# Protein composition of the whole mouse aorta in tamoxifen-treated Cre-negative Srf-floxed mice [1-366 of 4402]

Full-length aortas were taken from mice carrying floxed Srf alleles but no Cre transgene. They were injected with tamoxifen at 4 to 6 weeks of age and collected 16 weeks later. These animals serve as controls for an inducible smooth-muscle Srf knockout. Whole aortic tissue was lysed and its proteins measured by label-free DIA mass spectrometry.

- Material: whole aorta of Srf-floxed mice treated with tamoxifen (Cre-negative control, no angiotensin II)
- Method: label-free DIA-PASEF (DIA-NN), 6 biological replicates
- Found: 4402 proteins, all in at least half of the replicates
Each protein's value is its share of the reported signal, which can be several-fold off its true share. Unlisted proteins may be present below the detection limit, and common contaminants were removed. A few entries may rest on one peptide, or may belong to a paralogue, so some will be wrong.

| Gene | Accession | Protein name | Amount (%) |
| --- | --- | --- | --- |
| Col6a3 | E9PWQ3 | Collagen, type VI, alpha 3 | 2.3 |
| H4c1 | P62806 | Histone H4 | 2 |
| H2ac4/H2ac6/H2ac7/… | C0HKE1 | Histone H2A type 1-B | 1.6 |
| Tagln | P37804 | Transgelin | 1.5 |
| Hba-a1 | Q91VB8 | Isoform of P01942, Alpha globin 1 | 1.4 |
| Vim | P20152 | Vimentin | 1.3 |
| Hbb-bs | A8DUK4 | Beta-globin | 1.3 |
| Myh11 | O08638 | Myosin-11 | 1.3 |
| Myl6 | Q60605 | Myosin light polypeptide 6 | 1.2 |
| H2bc7/H2bc14/H2bc3/… | P10853 | Histone H2B type 1-F/J/L | 1.2 |
| Fbln5 | Q9WVH9 | Fibulin-5 | 1.1 |
| Col6a1 | Q04857 | Collagen alpha-1(VI) chain | 1.1 |
| Col6a2 | Q02788 | Collagen alpha-2(VI) chain | 0.98 |
| Flna | Q8BTM8 | Filamin-A | 0.97 |
| Myl9 | Q9CQ19 | Myosin regulatory light polypeptide 9 | 0.92 |
| Cavin1 | O54724 | Caveolae-associated protein 1 | 0.73 |
| Cnn1 | Q08091 | Calponin-1 | 0.72 |
| Lgals1 | P16045 | Galectin-1 | 0.69 |
| Actg2 | P63268 | Actin, gamma-enteric smooth muscle | 0.67 |
| Ogn | Q62000 | Mimecan | 0.67 |
| Actb | P60710 | Actin, cytoplasmic 1 | 0.64 |
| Tpm2 | P58774 | Tropomyosin beta chain | 0.57 |
| Tagln2 | Q9WVA4 | Transgelin-2 | 0.53 |
| Mfap4 | Q9D1H9 | Microfibril-associated glycoprotein 4 | 0.48 |
| Actn1 | Q7TPR4 | Alpha-actinin-1 | 0.48 |
| Gsn | P13020 | Gelsolin | 0.45 |
| Fhl1 | P97447 | Four and a half LIM domains protein 1 | 0.44 |
| Atp5f1b | P56480 | ATP synthase F(1) complex catalytic subunit beta, mitochondrial | 0.44 |
| Hsp90ab1 | P11499 | Heat shock protein HSP 90-beta | 0.41 |
| Hspg2 | Q05793 | Basement membrane-specific heparan sulfate proteoglycan core protein | 0.4 |
| Fn1 | P11276 | Fibronectin | 0.4 |
| Col1a2 | Q01149 | Collagen alpha-2(I) chain | 0.4 |
| Vcl | Q64727 | Vinculin | 0.38 |
| Mfge8 | P21956 | Lactadherin | 0.38 |
| Lum | P51885 | Lumican | 0.38 |
| Col18a1 | P39061 | Collagen alpha-1(XVIII) chain | 0.38 |
| Lmna | P48678 | Prelamin-A/C | 0.38 |
| Ahnak | E9Q616 | AHNAK nucleoprotein (desmoyokin) | 0.37 |
| Rap1a | P62835 | Ras-related protein Rap-1A | 0.37 |
| Cav1 | P49817 | Caveolin-1 | 0.34 |
| Ppia | P17742 | Peptidyl-prolyl cis-trans isomerase A | 0.34 |
| Eef1a1 | P10126 | Elongation factor 1-alpha 1 | 0.33 |
| Dcn | P28654 | Decorin | 0.32 |
| Zyx | Q62523 | Zyxin | 0.32 |
| Bgn | P28653 | Biglycan | 0.32 |
| Atp5f1a | Q03265 | ATP synthase F(1) complex subunit alpha, mitochondrial | 0.3 |
| Tmsb4x | P20065 | Thymosin beta-4 | 0.29 |
| Ehd2 | Q8BH64 | EH domain-containing protein 2 | 0.29 |
| Anxa5 | P48036 | Annexin A5 | 0.28 |
| H2ac20/Hist2h2aa1 | Q64523 | Histone H2A type 2-C | 0.27 |
| Pfn1 | P62962 | Profilin-1 | 0.26 |
| Ywhae | P62259 | 14-3-3 protein epsilon | 0.26 |
| Gstm1 | P10649 | Glutathione S-transferase Mu 1 | 0.26 |
| Hspa8 | P63017 | Heat shock cognate 71 kDa protein | 0.26 |
| Dstn | Q9R0P5 | Destrin | 0.25 |
| Col4a2 | P08122 | Collagen alpha-2(IV) chain | 0.25 |
| Fga | E9PV24 | Fibrinogen alpha chain | 0.24 |
| Nme2 | Q01768 | Nucleoside diphosphate kinase B | 0.24 |
| Anxa6 | P14824 | Annexin A6 | 0.24 |
| Tgm2 | P21981 | Protein-glutamine gamma-glutamyltransferase 2 | 0.23 |
| Prelp | Q9JK53 | Prolargin | 0.23 |
| Cfl1 | P18760 | Cofilin-1 | 0.23 |
| Dpysl2 | O08553 | Dihydropyrimidinase-related protein 2 | 0.23 |
| Ltbp4 | Q8K4G1 | Latent-transforming growth factor beta-binding protein 4 | 0.23 |
| Gstm2 | P15626 | Glutathione S-transferase Mu 2 | 0.22 |
| Hspe1 | Q64433 | 10 kDa heat shock protein, mitochondrial | 0.21 |
| Pkm | P52480 | Pyruvate kinase PKM | 0.21 |
| Cavin3 | Q91VJ2 | Caveolae-associated protein 3 | 0.21 |
| Fmo2 | Q8K2I3 | Dimethylaniline monooxygenase [N-oxide-forming] 2 | 0.21 |
| Postn | Q62009 | Periostin | 0.21 |
| Fbn1 | Q61554 | Fibrillin-1 | 0.21 |
| Pls3 | Q99K51 | Plastin-3 | 0.2 |
| Tln1 | P26039 | Talin-1 | 0.2 |
| Rps27a | P62983 | Ubiquitin-ribosomal protein eS31 fusion protein | 0.2 |
| Aspn | Q99MQ4 | Asporin | 0.2 |
| Mylk | Q6PDN3 | Myosin light chain kinase, smooth muscle | 0.2 |
| H1-4 | P43274 | Histone H1.4 | 0.2 |
| Hnrnpa2b1 | O88569 | Heterogeneous nuclear ribonucleoproteins A2/B1 | 0.2 |
| Tpi1 | P17751 | Triosephosphate isomerase | 0.2 |
| Pdlim7 | Q3TJD7 | PDZ and LIM domain protein 7 | 0.2 |
| Lpp | Q8BFW7 | Lipoma-preferred partner homolog | 0.19 |
| Prdx1 | P35700 | Peroxiredoxin-1 | 0.19 |
| Col1a1 | P11087 | Collagen alpha-1(I) chain | 0.19 |
| Cs | Q9CZU6 | Citrate synthase, mitochondrial | 0.19 |
| Myl12b | Q3THE2 | Myosin regulatory light chain 12B | 0.19 |
| Anxa2 | P07356 | Annexin A2 | 0.19 |
| Gapdh | P16858 | Glyceraldehyde-3-phosphate dehydrogenase | 0.19 |
| Myh10 | Q61879 | Myosin-10 | 0.17 |
| Cbr2 | P08074 | Carbonyl reductase [NADPH] 2 | 0.17 |
| Csrp1 | P97315 | Cysteine and glycine-rich protein 1 | 0.17 |
| Ptgis | O35074 | Prostacyclin synthase | 0.17 |
| Sh3bgrl | Q9JJU8 | Adapter Sh3bgrl | 0.17 |
| Cnn3 | Q9DAW9 | Calponin-3 | 0.17 |
| Msn | P26041 | Moesin | 0.16 |
| Sod3 | O09164 | Extracellular superoxide dismutase [Cu-Zn] | 0.16 |
| Slc25a4 | P48962 | ADP/ATP translocase 1 | 0.16 |
| Tns1 | A0A087WQM0 | Isoform of E9Q0S6, Tensin 1 | 0.16 |
| Csrp2 | P97314 | Cysteine and glycine-rich protein 2 | 0.15 |
| Cald1 | E9QA15 | Caldesmon 1 | 0.15 |
| Bub3 | Q9WVA3 | Mitotic checkpoint protein BUB3 | 0.15 |
| Pgm5 | Q8BZF8 | Phosphoglucomutase-like protein 5 | 0.15 |
| Alb | P07724 | Albumin | 0.15 |
| Ywhaz | P63101 | 14-3-3 protein zeta/delta | 0.15 |
| Tpm1 | P58771 | Tropomyosin alpha-1 chain | 0.15 |
| Pdia3 | P27773 | Protein disulfide-isomerase A3 | 0.15 |
| Cap1 | P40124 | Adenylyl cyclase-associated protein 1 | 0.15 |
| Anxa11 | P97384 | Annexin A11 | 0.15 |
| Sod1 | P08228 | Superoxide dismutase [Cu-Zn] | 0.15 |
| Eno1 | P17182 | Alpha-enolase | 0.15 |
| H3-5/H3c1/H3c2/… | P02301 | Histone H3.3C | 0.15 |
| Trap1 | Q9CQN1 | Heat shock protein 75 kDa, mitochondrial | 0.15 |
| Pdlim1 | O70400 | PDZ and LIM domain protein 1 | 0.14 |
| Hsp90b1 | P08113 | Endoplasmin | 0.14 |
| Itgb6 | Q9Z0T9 | Integrin beta-6 | 0.14 |
| S100a4 | P07091 | Protein S100-A4 | 0.14 |
| P4hb | P09103 | Protein disulfide-isomerase | 0.14 |
| Psmc6 | P62334 | 26S proteasome regulatory subunit 10B | 0.14 |
| Dhx32 | Q8BZS9 | Putative pre-mRNA-splicing factor ATP-dependent RNA helicase DHX32 | 0.14 |
| Col15a1 | O35206 | Collagen alpha-1(XV) chain | 0.14 |
| Hmgb1 | P63158 | High mobility group protein B1 | 0.14 |
| Apoa1 | Q00623 | Apolipoprotein A-I | 0.14 |
| H2az1/H2az2 | P0C0S6 | Histone H2A.Z | 0.13 |
| Prdx4 | O08807 | Peroxiredoxin-4 | 0.13 |
| Tmed10 | Q9D1D4 | Transmembrane emp24 domain-containing protein 10 | 0.13 |
| Col4a1 | P02463 | Collagen alpha-1(IV) chain | 0.13 |
| Vdac2 | Q60930 | Non-selective voltage-gated ion channel VDAC2 | 0.13 |
| Mapk14 | P47811 | Mitogen-activated protein kinase 14 | 0.13 |
| Rab14 | Q91V41 | Ras-related protein Rab-14 | 0.13 |
| Vdac1 | Q60932 | Non-selective voltage-gated ion channel VDAC1 | 0.13 |
| Dpysl3 | Q62188 | Dihydropyrimidinase-related protein 3 | 0.13 |
| Cnn2 | Q08093 | Calponin-2 | 0.13 |
| Septin7 | O55131 | Septin-7 | 0.12 |
| Prune1 | Q8BIW1 | Exopolyphosphatase PRUNE1 | 0.12 |
| Atp5pb | Q9CQQ7 | ATP synthase peripheral stalk subunit b, mitochondrial | 0.12 |
| Fermt2 | Q8CIB5 | Fermitin family homolog 2 | 0.12 |
| Actn4 | P57780 | Alpha-actinin-4 | 0.12 |
| Lama4 | P97927 | Laminin subunit alpha-4 | 0.12 |
| Fblim1 | Q71FD7 | Filamin-binding LIM protein 1 | 0.12 |
| Tubb4b | P68372 | Tubulin beta-4B chain | 0.11 |
| Hadhb | Q99JY0 | Trifunctional enzyme subunit beta, mitochondrial | 0.11 |
| Hspb1 | P14602 | Heat shock protein beta-1 | 0.11 |
| Cycs | P62897 | Cytochrome c, somatic | 0.11 |
| Glud1 | P26443 | Glutamate dehydrogenase 1, mitochondrial | 0.11 |
| Prdx2 | Q61171 | Peroxiredoxin-2 | 0.11 |
| Synpo2 | Q91YE8 | Synaptopodin-2 | 0.11 |
| Fgb | Q8K0E8 | Fibrinogen beta chain | 0.11 |
| Smtn | Q921U8 | Smoothelin | 0.11 |
| Camk2g | Q923T9 | Calcium/calmodulin-dependent protein kinase type II subunit gamma | 0.11 |
| Crip1 | P63254 | Cysteine-rich protein 1 | 0.11 |
| Tinagl1 | Q99JR5 | Tubulointerstitial nephritis antigen-like | 0.11 |
| Dpt | Q9QZZ6 | Dermatopontin | 0.11 |
| Itgb1 | P09055 | Integrin beta-1 | 0.11 |
| Calu | O35887 | Calumenin | 0.11 |
| Wdr1 | O88342 | WD repeat-containing protein 1 | 0.11 |
| Slc25a5 | P51881 | ADP/ATP translocase 2 | 0.11 |
| Pdlim3 | O70209 | PDZ and LIM domain protein 3 | 0.11 |
| Mdh1 | P14152 | Malate dehydrogenase, cytoplasmic | 0.11 |
| Atp5pd | Q9DCX2 | ATP synthase peripheral stalk subunit d, mitochondrial | 0.11 |
| Lmod1 | Q8BVA4 | Leiomodin-1 | 0.11 |
| Serpinh1 | P19324 | Serpin H1 | 0.1 |
| Slmap | Q3URD3 | Sarcolemmal membrane-associated protein | 0.1 |
| Aldh2 | P47738 | Aldehyde dehydrogenase, mitochondrial | 0.1 |
| Entpd1 | P55772 | Ectonucleoside triphosphate diphosphohydrolase 1 | 0.1 |
| Eif5a | P63242 | Eukaryotic translation initiation factor 5A-1 | 0.099 |
| Prdx5 | P99029 | Peroxiredoxin-5, mitochondrial | 0.099 |
| Calr | P14211 | Calreticulin | 0.099 |
| Rps4x | P62702 | Small ribosomal subunit protein eS4 | 0.097 |
| Tmem43 | Q9DBS1 | Transmembrane protein 43 | 0.096 |
| Igfbp7 | Q61581 | Insulin-like growth factor-binding protein 7 | 0.096 |
| Tf | Q921I1 | Serotransferrin | 0.096 |
| Lamb2 | Q61292 | Laminin subunit beta-2 | 0.096 |
| H1-3 | P43277 | Histone H1.3 | 0.094 |
| Ilk | O55222 | Scaffold protein ILK | 0.094 |
| Idh2 | P54071 | Isocitrate dehydrogenase [NADP], mitochondrial | 0.092 |
| Tuba1a | P68369 | Tubulin alpha-1A chain | 0.092 |
| Atp1a1 | Q8VDN2 | Sodium/potassium-transporting ATPase subunit alpha-1 | 0.091 |
| Tuba4a | P68368 | Tubulin alpha-4A chain | 0.091 |
| Rras | P10833 | Ras-related protein R-Ras | 0.091 |
| Clic4 | Q9QYB1 | Chloride intracellular channel protein 4 | 0.09 |
| Snx18 | Q91ZR2 | Sorting nexin-18 | 0.09 |
| Pitpnb | P53811 | Phosphatidylinositol transfer protein beta isoform | 0.089 |
| Acan | Q61282 | Aggrecan core protein | 0.087 |
| Gnai2 | P08752 | Guanine nucleotide-binding protein G(i) subunit alpha-2 | 0.087 |
| Dpep1 | P31428 | Dipeptidase 1 | 0.086 |
| Pgk1 | P09411 | Phosphoglycerate kinase 1 | 0.086 |
| Abcb9 | Q9JJ59 | ABC-type oligopeptide transporter ABCB9 | 0.086 |
| Cltc | Q68FD5 | Clathrin heavy chain 1 | 0.085 |
| Hspa5 | P20029 | Endoplasmic reticulum chaperone BiP | 0.085 |
| Tnxb | A0A5F8MPH8 | Tenascin XB | 0.085 |
| Akr1b1 | P45376 | Aldo-keto reductase family 1 member B1 | 0.084 |
| Ckb | Q04447 | Creatine kinase B-type | 0.084 |
| Lmcd1 | Q8VEE1 | LIM and cysteine-rich domains protein 1 | 0.084 |
| Coro1c | Q9WUM4 | Coronin-1C | 0.084 |
| Aco2 | Q99KI0 | Aconitate hydratase, mitochondrial | 0.084 |
| Aldoa | P05064 | Fructose-bisphosphate aldolase A | 0.083 |
| Efhd2 | Q9D8Y0 | EF-hand domain-containing protein D2 | 0.083 |
| Adh7 | Q64437 | All-trans-retinol dehydrogenase [NAD(+)] ADH7 | 0.083 |
| Slc25a3 | Q8VEM8 | Solute carrier family 25 member 3 | 0.083 |
| Rsu1 | Q01730 | Ras suppressor protein 1 | 0.082 |
| Acot9 | Q9R0X4 | Acyl-coenzyme A thioesterase 9, mitochondrial | 0.081 |
| Ncam1 | P13595 | Neural cell adhesion molecule 1 | 0.081 |
| Rpl26 | P61255 | Large ribosomal subunit protein uL24 | 0.081 |
| Ldha | P06151 | L-lactate dehydrogenase A chain | 0.081 |
| Anxa3 | O35639 | Annexin A3 | 0.081 |
| Sorbs1 | Q62417 | Sorbin and SH3 domain-containing protein 1 | 0.08 |
| Gnb2 | P62880 | Guanine nucleotide-binding protein G(I)/G(S)/G(T) subunit beta-2 | 0.08 |
| Capn2 | O08529 | Calpain-2 catalytic subunit | 0.079 |
| Fgg | Q8VCM7 | Fibrinogen gamma chain | 0.079 |
| Ccn5 | Q9Z0G4 | CCN family member 5 | 0.078 |
| Aoc3 | O70423 | Amine oxidase [copper-containing] 3 | 0.078 |
| Cpne3 | Q8BT60 | Copine-3 | 0.078 |
| Pi15 | Q8BS03 | Peptidase inhibitor 15 | 0.077 |
| Fmo1 | P50285 | Flavin-containing monooxygenase 1 | 0.077 |
| Arpc2 | Q9CVB6 | Actin-related protein 2/3 complex subunit 2 | 0.076 |
| Eef2 | P58252 | Elongation factor 2 | 0.076 |
| Atp5f1c | Q91VR2 | ATP synthase F(1) complex subunit gamma, mitochondrial | 0.075 |
| Map1a | Q9QYR6 | Microtubule-associated protein 1A | 0.075 |
| Htra1 | Q9R118 | Serine protease HTRA1 | 0.075 |
| Esd | Q9R0P3 | S-formylglutathione hydrolase | 0.075 |
| Rab10 | P61027 | Ras-related protein Rab-10 | 0.075 |
| Cyb5a | P56395 | Cytochrome b5 | 0.074 |
| Dusp3 | Q9D7X3 | Dual specificity protein phosphatase 3 | 0.074 |
| Cspg4 | Q8VHY0 | Chondroitin sulfate proteoglycan 4 | 0.074 |
| Tubb5 | P99024 | Tubulin beta-5 chain | 0.074 |
| Pdlim5 | Q8CI51 | PDZ and LIM domain protein 5 | 0.074 |
| Tkt | P40142 | Transketolase | 0.073 |
| Abracl | Q4KML4 | Costars family protein ABRACL | 0.073 |
| Fth1 | P09528 | Ferritin heavy chain | 0.073 |
| Pura | P42669 | Transcriptional activator protein Pur-alpha | 0.073 |
| Gpi | P06745 | Glucose-6-phosphate isomerase | 0.072 |
| Anxa1 | P10107 | Annexin A1 | 0.072 |
| Adipoq | Q60994 | Adiponectin | 0.072 |
| Tns2 | Q8CGB6 | Tensin-2 | 0.071 |
| Bcam | Q9R069 | Basal cell adhesion molecule | 0.071 |
| Npepps | Q11011 | Puromycin-sensitive aminopeptidase | 0.07 |
| Sfxn3 | Q91V61 | Sideroflexin-3 | 0.07 |
| Ddost | O54734 | Dolichyl-diphosphooligosaccharide--protein glycosyltransferase 48 kDa subunit | 0.07 |
| Acaa2 | Q8BWT1 | 3-ketoacyl-CoA thiolase, mitochondrial | 0.069 |
| Glo1 | Q9CPU0 | Lactoylglutathione lyase | 0.069 |
| Cyb5r3 | Q9DCN2 | NADH-cytochrome b5 reductase 3 | 0.068 |
| Ahnak2 | A0A7N9VR94 | AHNAK nucleoprotein 2 | 0.068 |
| Pebp1 | P70296 | Phosphatidylethanolamine-binding protein 1 | 0.068 |
| Hspa1b/Hspa1a | P17879 | Heat shock 70 kDa protein 1B | 0.068 |
| Uqcrc1 | Q9CZ13 | Cytochrome b-c1 complex subunit 1, mitochondrial | 0.068 |
| Acadl | P51174 | Long-chain specific acyl-CoA dehydrogenase, mitochondrial | 0.068 |
| Serpinc1 | P32261 | Antithrombin-III | 0.068 |
| Eci1 | P42125 | Enoyl-CoA delta isomerase 1, mitochondrial | 0.068 |
| Mycl | P10166 | Protein L-Myc | 0.067 |
| Cct2 | P80314 | T-complex protein 1 subunit beta | 0.066 |
| Ppib | P24369 | Peptidyl-prolyl cis-trans isomerase B | 0.066 |
| Rtn3 | Q9ES97 | Reticulon-3 | 0.065 |
| Rcn3 | Q8BH97 | Reticulocalbin-3 | 0.065 |
| Loxl1 | P97873 | Lysyl oxidase homolog 1 | 0.065 |
| Dynll1 | P63168 | Dynein light chain 1, cytoplasmic | 0.065 |
| Rab11b | P46638 | Ras-related protein Rab-11B | 0.065 |
| Cstb | Q62426 | Cystatin-B | 0.065 |
| Syncrip | Q7TMK9 | Heterogeneous nuclear ribonucleoprotein Q | 0.065 |
| Rnh1 | Q91VI7 | Ribonuclease inhibitor | 0.065 |
| Atp5mf | P56135 | ATP synthase F(0) complex subunit f, mitochondrial | 0.064 |
| Cat | P24270 | Catalase | 0.064 |
| Pon3 | Q62087 | Serum paraoxonase/lactonase 3 | 0.063 |
| Prdx3 | P20108 | Thioredoxin-dependent peroxide reductase, mitochondrial | 0.063 |
| Gpx1 | P11352 | Glutathione peroxidase 1 | 0.062 |
| Rbp1 | Q00915 | Retinol-binding protein 1 | 0.062 |
| Ran | P62827 | GTP-binding nuclear protein Ran | 0.062 |
| Cd200 | O54901 | OX-2 membrane glycoprotein | 0.062 |
| Rpl13 | P47963 | Large ribosomal subunit protein eL13 | 0.061 |
| Ace | P09470 | Angiotensin-converting enzyme | 0.061 |
| Serpinb6 | Q60854 | Serpin B6 | 0.061 |
| Ftl1 | P29391 | Ferritin light chain 1 | 0.061 |
| Gnb1 | P62874 | Guanine nucleotide-binding protein G(I)/G(S)/G(T) subunit beta-1 | 0.061 |
| Atp5po | Q9DB20 | ATP synthase peripheral stalk subunit OSCP, mitochondrial | 0.061 |
| Park7 | Q99LX0 | Parkinson disease protein 7 homolog | 0.061 |
| Arhgdia | Q99PT1 | Rho GDP-dissociation inhibitor 1 | 0.06 |
| Spr | Q64105 | Sepiapterin reductase | 0.06 |
| Fkbp1a | P26883 | Peptidyl-prolyl cis-trans isomerase FKBP1A | 0.06 |
| Arl6ip5 | Q8R5J9 | PRA1 family protein 3 | 0.06 |
| Lims2 | Q91XD2 | LIM and senescent cell antigen-like-containing domain protein 2 | 0.06 |
| Cfl2 | P45591 | Cofilin-2 | 0.059 |
| Uqcrc2 | Q9DB77 | Cytochrome b-c1 complex subunit 2, mitochondrial | 0.059 |
| Vcan | Q62059 | Versican core protein | 0.059 |
| Hnrnpk | P61979 | Heterogeneous nuclear ribonucleoprotein K | 0.059 |
| Atp2a2 | O55143 | Sarcoplasmic/endoplasmic reticulum calcium ATPase 2 | 0.059 |
| Capns1 | O88456 | Calpain small subunit 1 | 0.059 |
| Tgfb1i1 | Q62219 | Transforming growth factor beta-1-induced transcript 1 protein | 0.058 |
| Srrt | Q99MR6 | Serrate RNA effector molecule homolog | 0.058 |
| Lamc1 | P02468 | Laminin subunit gamma-1 | 0.058 |
| Sgcg | P82348 | Gamma-sarcoglycan | 0.058 |
| Mfap2 | P55002 | Microfibrillar-associated protein 2 | 0.058 |
| Vasp | P70460 | Vasodilator-stimulated phosphoprotein | 0.057 |
| Gpx3 | P46412 | Glutathione peroxidase 3 | 0.057 |
| Hsp90aa1 | P07901 | Heat shock protein HSP 90-alpha | 0.057 |
| Kpnb1 | P70168 | Importin subunit beta-1 | 0.057 |
| Enah | Q03173 | Protein enabled homolog | 0.056 |
| Tgfbi | P82198 | Transforming growth factor-beta-induced protein ig-h3 | 0.056 |
| Sgcd | P82347 | Delta-sarcoglycan | 0.056 |
| Mcam | Q8R2Y2 | Cell surface glycoprotein MUC18 | 0.056 |
| Pygm | Q9WUB3 | Glycogen phosphorylase, muscle form | 0.056 |
| Eef1g | Q9D8N0 | Elongation factor 1-gamma | 0.054 |
| Fabp4 | P04117 | Fatty acid-binding protein, adipocyte | 0.054 |
| Taldo1 | Q93092 | Transaldolase | 0.054 |
| Myh9 | Q8VDD5 | Myosin-9 | 0.053 |
| Cdc42 | P60766 | Cell division control protein 42 homolog | 0.053 |
| Rplp2 | P99027 | Large ribosomal subunit protein P2 | 0.053 |
| Pgm1 | Q9D0F9 | Phosphoglucomutase-1 | 0.052 |
| Nid1 | P10493 | Nidogen-1 | 0.052 |
| Psmb5 | O55234 | Proteasome subunit beta type-5 | 0.052 |
| Oxct1 | Q9D0K2 | Succinyl-CoA:3-ketoacid coenzyme A transferase 1, mitochondrial | 0.052 |
| Dync1h1 | Q9JHU4 | Cytoplasmic dynein 1 heavy chain 1 | 0.052 |
| Ldhb | P16125 | L-lactate dehydrogenase B chain | 0.052 |
| Efemp1 | Q8BPB5 | EGF-containing fibulin-like extracellular matrix protein 1 | 0.052 |
| Esyt1 | Q3U7R1 | Extended synaptotagmin-1 | 0.052 |
| Psmc2 | P46471 | 26S proteasome regulatory subunit 7 | 0.051 |
| Actr2 | P61161 | Actin-related protein 2 | 0.051 |
| Afg2a/Katnal2 | Q3UMC0 | ATPase family gene 2 protein homolog A | 0.051 |
| Rock2 | P70336 | Rho-associated protein kinase 2 | 0.051 |
| Tmed9 | Q99KF1 | Transmembrane emp24 domain-containing protein 9 | 0.05 |
| Anpep | P97449 | Aminopeptidase N | 0.05 |
| Sptan1 | P16546 | Spectrin alpha chain, non-erythrocytic 1 | 0.05 |
| 1520401A03Rik | A0A0J9YVH6 | RIKEN cDNA 1520401A03 gene | 0.05 |
| Rab5a | Q9CQD1 | Ras-related protein Rab-5A | 0.05 |
| Tcp1 | P11983 | T-complex protein 1 subunit alpha | 0.05 |
| Rpl6 | P47911 | Large ribosomal subunit protein eL6 | 0.049 |
| Ube2n | P61089 | Ubiquitin-conjugating enzyme E2 N | 0.049 |
| Plg | P20918 | Plasminogen | 0.049 |
| Arpc3 | Q9JM76 | Actin-related protein 2/3 complex subunit 3 | 0.049 |
| Rac1 | P63001 | Ras-related C3 botulinum toxin substrate 1 | 0.049 |
| Atl3 | Q91YH5 | Atlastin-3 | 0.049 |
| Psme2 | P97372 | Proteasome activator complex subunit 2 | 0.049 |
| Col14a1 | Q80X19 | Collagen alpha-1(XIV) chain | 0.049 |
| Aebp1 | Q640N1 | Adipocyte enhancer-binding protein 1 | 0.049 |
| Rack1 | P68040 | Small ribosomal subunit protein RACK1 | 0.049 |
| Hnrnph1 | O35737 | Heterogeneous nuclear ribonucleoprotein H | 0.049 |
| Ywhag | P61982 | 14-3-3 protein gamma | 0.049 |
| Hspa2 | P17156 | Heat shock-related 70 kDa protein 2 | 0.049 |
| Rps16 | P14131 | Small ribosomal subunit protein uS9 | 0.048 |
| Tmpo | Q61029 | Lamina-associated polypeptide 2, isoforms beta/delta/epsilon/gamma | 0.048 |
| Clic1 | Q9Z1Q5 | Chloride intracellular channel protein 1 | 0.048 |
| Msrb3 | Q8BU85 | Methionine-R-sulfoxide reductase B3, mitochondrial | 0.048 |
| Vat1 | Q62465 | Synaptic vesicle membrane protein VAT-1 homolog | 0.048 |
| Dars1 | Q922B2 | Aspartate--tRNA ligase, cytoplasmic | 0.048 |
| G6pdx | Q00612 | Glucose-6-phosphate 1-dehydrogenase X | 0.048 |
| Mdh2 | P08249 | Malate dehydrogenase, mitochondrial | 0.047 |
| Bphl | Q8R164 | Serine hydrolase BPHL | 0.047 |
| Pdcd6ip | Q9WU78 | Programmed cell death 6-interacting protein | 0.047 |
| Gng12 | Q9DAS9 | Guanine nucleotide-binding protein G(I)/G(S)/G(O) subunit gamma-12 | 0.047 |
| Nap1l1 | P28656 | Nucleosome assembly protein 1-like 1 | 0.047 |
| Plec | Q9QXS1 | Plectin | 0.047 |
| Ddx3x | Q62167 | ATP-dependent RNA helicase DDX3X | 0.047 |
| Ola1 | Q9CZ30 | Obg-like ATPase 1 | 0.047 |
| Ppp1cb | P62141 | Serine/threonine-protein phosphatase PP1-beta catalytic subunit | 0.047 |
| Apoa4 | P06728 | Apolipoprotein A-IV | 0.046 |
| Cpa3 | P15089 | Mast cell carboxypeptidase A | 0.046 |
| Impa1 | O55023 | Inositol monophosphatase 1 | 0.046 |
| Rps12 | P63323 | Small ribosomal subunit protein eS12 | 0.046 |
| Sptbn1 | Q62261 | Spectrin beta chain, non-erythrocytic 1 | 0.046 |
| Vapa | Q9WV55 | Vesicle-associated membrane protein-associated protein A | 0.046 |
| Hnrnpu | Q8VEK3 | Heterogeneous nuclear ribonucleoprotein U | 0.046 |
| Calm1/Calm2/Calm3 | P0DP26 | Calmodulin-1 | 0.046 |
| Hsd17b10 | O08756 | 3-hydroxyacyl-CoA dehydrogenase type-2 | 0.046 |
| Serpina1d | Q00897 | Alpha-1-antitrypsin 1-4 | 0.045 |
| Pygb | Q8CI94 | Glycogen phosphorylase, brain form | 0.045 |
| Sri | Q6P069 | Sorcin | 0.045 |
| Ddx3y | Q62095 | ATP-dependent RNA helicase DDX3Y | 0.045 |
| Efemp2 | Q9WVJ9 | EGF-containing fibulin-like extracellular matrix protein 2 | 0.045 |
| Serpine2 | Q07235 | Glia-derived nexin | 0.045 |

Smooth muscle contractile proteins rank near the top, including transgelin, Myh11, calponin-1, regulatory light chain Myl9 and smooth muscle gamma-actin. So do matrix components typical of the aortic wall, such as collagen VI chains, fibulin-5, Mfap4, lumican and decorin. The skeletal actin entry probably collects peptides shared with smooth muscle alpha-actin, and haemoglobin chains reflect blood remaining in the vessel.